Title: Mus musculus Sycp1 – Synaptonemal complex protein 1

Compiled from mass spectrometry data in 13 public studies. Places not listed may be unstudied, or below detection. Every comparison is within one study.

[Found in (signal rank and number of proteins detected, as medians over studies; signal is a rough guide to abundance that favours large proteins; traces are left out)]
* spermatocytes — no. 820 of 7000 (1 study)
* round spermatids — no. 1000 of 7000 (1 study)
* testis — no. 1800 of 7200 (5 studies, 980 to 3800)
* cortical GFP-negative cells — no. 1800 of 3900 (2 studies, 1400 to 2300)
* spermatogonia — no. 3200 of 7300 (1 study)
* hippocampal neurons — no. 3400 of 8000 (1 study)
* NIH-3T3 cells — no. 3000 of 5700 (1 study)
* diaphragm — no. 3600 of 6100 (1 study)

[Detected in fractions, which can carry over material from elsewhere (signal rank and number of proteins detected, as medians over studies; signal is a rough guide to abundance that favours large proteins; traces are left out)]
* leptotene/zygotene spermatocytes, chromatin — no. 500 of 1700 (1 study)
* pachytene/diplotene/diakinesis spermatocytes, chromatin — no. 550 of 2000 (1 study)

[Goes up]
* IMT vs vehicle, both on a chow diet, in ultrapure mitochondria isolated from liver of adult male C57BL/6N mice on a chow diet: 2.3-fold (n=3)
* round spermatids vs late diplotene spermatocytes, in sorted male germ cells from mouse testis: 1.6-fold (n=3)
* zygotene vs leptotene spermatocytes, in sorted male germ cells from mouse testis: 3.2-fold (n=3)
* early pachytene vs zygotene spermatocytes, in sorted male germ cells from mouse testis: 1.6-fold (n=3)

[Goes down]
* early diplotene vs late pachytene spermatocytes, in sorted male germ cells from mouse testis: 1.7-fold (n=3)
* Mov10l1 conditional knockout vs littermate control, in testes of adult mice: 1.5-fold (n=5)
* Stra8-Cre Rnu11 (U11 snRNA) knockout vs control, in testes of postnatal day 14 mice: 1.8-fold (n=3)